# Rattus norvegicus Fkbp1a Peptidyl-prolyl cis-trans isomerase FKBP1A

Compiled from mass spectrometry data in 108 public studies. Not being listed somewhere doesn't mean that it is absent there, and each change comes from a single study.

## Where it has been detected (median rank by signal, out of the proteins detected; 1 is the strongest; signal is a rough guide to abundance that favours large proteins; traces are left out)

cultured neuronal cells  rank 87 of 6300 (1 study)
cerebral cortex  rank 82 of 3900 (1 study)
glomerulus  rank 190 of 6200 (1 study)
medial amygdala  rank 180 of 4500 (1 study)
spinal dorsal horn  rank 110 of 1700 (1 study)
lung  rank 190 of 5100 (3 studies, 130 to 6100)
PC12 cells  rank 180 of 3600 (3 studies, 58 to 350)
spinal cord  rank 280 of 5500 (4 studies, 140 to 810)
NR8383 cells  rank 230 of 3700 (2 studies, 200 to 260)
neocortex  rank 230 of 3300 (1 study)
trigeminal ganglion  rank 280 of 4800 (1 study)
testis  rank 220 of 3000 (4 studies, 150 to 390)
skeletal muscle  rank 210 of 2600 (2 studies)
brain  rank 230 of 3000 (8 studies, middle half 150 to 320)
kidney tubules  rank 380 of 5900 (1 study)
NR8383 macrophages  rank 180 of 1300 (1 study)
nucleus accumbens  rank 400 of 5900 (2 studies, 180 to 620)
cortical neurons  rank 310 of 3300 (2 studies, 140 to 480)
muscle  rank 210 of 1400 (1 study)
cardiac fibroblasts  rank 290 of 2800 (1 study)
cardiomyocytes  rank 340 of 3500 (4 studies, 84 to 840)
INS-1 cells  rank 440 of 5000 (1 study)
spleen  rank 340 of 2600 (1 study)
plantaris muscle  rank 230 of 1100 (1 study)
heart left ventricle  rank 400 of 3300 (5 studies, 280 to 2200)
left ventricle  rank 550 of 5400 (1 study)
hippocampus  rank 480 of 4200 (10 studies, middle half 160 to 880)
right atrium  rank 580 of 5700 (1 study)
right ventricle  rank 450 of 3200 (2 studies, 260 to 640)
thymus  rank 490 of 3800 (1 study)
primary hepatocytes  rank 370 of 2200 (1 study)
ependymal cells  rank 270 of 1100 (1 study)
RCS cells  rank 470 of 3400 (1 study)
colon  rank 350 of 1800 (1 study)
cerebrospinal fluid  rank 260 of 990 (1 study)
heart  rank 400 of 2000 (12 studies, middle half 310 to 690)
submandibular gland  rank 610 of 4700 (1 study)
left atrium  rank 670 of 5600 (1 study)
visual cortex  rank 420 of 1900 (1 study)
ovary  rank 490 of 2400 (1 study)
C6 cells  rank 360 of 1100 (2 studies, 220 to 500)
retina  rank 290 of 690 (1 study)
liver  rank 700 of 3300 (13 studies, middle half 590 to 1300)
kidney  rank 800 of 4000 (6 studies, 520 to 980)
bone marrow mesenchymal stromal cells  rank 1100 of 7300 (1 study)
INS-1 832/13 cells  rank 740 of 3200 (1 study)
astrocytes  rank 650 of 2200 (2 studies, 410 to 890)
INS-1E cells  rank 1200 of 6300 (2 studies, 780 to 1600)
spermatids  rank 990 of 4200 (1 study)
heart ventricle  rank 740 of 2100 (1 study)
spermatocytes  rank 1100 of 4300 (1 study)
cochlea  rank 770 of 2000 (1 study)
frontal cortex  rank 1300 of 5800 (2 studies, 360 to 2300)
urine  rank 800 of 1900 (1 study)
primitive heart tube  rank 1600 of 7100 (1 study)
atrial cardiomyocytes  rank 1300 of 4400 (1 study)
Sertoli cells  rank 1300 of 4400 (1 study)
medial prefrontal cortex  rank 1300 of 4500 (1 study)
cerebellar white matter  rank 1500 of 4900 (1 study)
oligodendrocyte precursor cells  rank 1300 of 3400 (1 study)
cerebellum molecular layer  rank 1700 of 5100 (1 study)
heart primordium  rank 2700 of 7200 (1 study)
neurointermediate lobe of pituitary  rank 3800 of 7400 (2 studies, 3000 to 4700)

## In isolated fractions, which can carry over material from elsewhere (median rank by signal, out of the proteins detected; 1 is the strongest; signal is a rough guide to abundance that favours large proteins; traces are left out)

cultured neuronal cells, culture medium  rank 93 of 2900 (1 study)
INS-1E cells, cytoplasm  rank 200 of 6800 (1 study)
prefrontal cortex, cytosol  rank 110 of 1200 (2 studies, 100 to 110)
PC12 cells, culture medium  rank 140 of 1600 (2 studies, 140 to 150)
striatum, membranes  rank 290 of 2400 (1 study)
NR8383 cells, culture medium  rank 170 of 780 (1 study)
prefrontal cortex, synaptosol  rank 220 of 850 (1 study)
prefrontal cortex, synaptosomes  rank 460 of 1800 (1 study)
liver, microsomes  rank 820 of 5400 (1 study)
hippocampus, synaptoneurosomes  rank 700 of 3800 (1 study)
brain, synaptic vesicles  rank 810 of 3200 (1 study)

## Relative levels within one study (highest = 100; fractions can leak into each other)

brain 100, heart 68, skeletal muscle 65, lung 48, down to kidney 15
lung 100, skeletal muscle 84, testis 80, kidney 35
brain 100, testis 62, liver 44, kidney 32
fractions of INS-1E cells: cytoplasm 100, whole 19, membranes 1, nucleus 1

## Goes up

heart tissue of rats | myocardial infarction vs sham operation, 15 days after operation | 1.8× (n=3)
heart tissue of rats | 15 days vs day of myocardial infarction, untreated | 1.5× (n=3)

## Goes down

rat RCS chondrosarcoma cells | Torin1 vs untreated, Tex264 knockout | 1.6× (n=4)

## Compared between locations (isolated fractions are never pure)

Rattus norvegicus brain | synaptic vesicle fraction vs synaptosome fraction | 23× lower (n=3)
Rattus norvegicus | brain vs liver | 2.3× higher (n=3)
femoral bone tissue of rats | defect callus with scaffold vs contralateral bone, diabetic rats, 21 days | 1.7× higher (n=4)
Rattus norvegicus INS-1E cells | cytoplasm vs total lysate | 3.8× higher (n=3)
Rattus norvegicus INS-1E cells | membrane fraction vs total lysate | 54× lower (n=3)
Rattus norvegicus INS-1E cells | nucleus vs total lysate | 48× lower (n=3)
Rattus norvegicus | kidney vs lung | 2.9× lower (n=8, technical repeats)
heart tissue of rats | left atrium vs left ventricle | 1.6× lower (n=3)
Rattus norvegicus | liver vs brain | 3.8× lower (n=8, technical repeats)
Rattus norvegicus | lung vs kidney | 2.7× higher (n=4)
Rattus norvegicus | skeletal muscle vs liver, both fresh frozen | 3.3× higher (n=4)
Rattus norvegicus | leg muscle vs kidney | 2.7× higher (n=4)
Rattus norvegicus | testis vs liver, both fresh frozen | 2× higher (n=4)
Rattus norvegicus | testis vs kidney | 2.4× higher (n=4)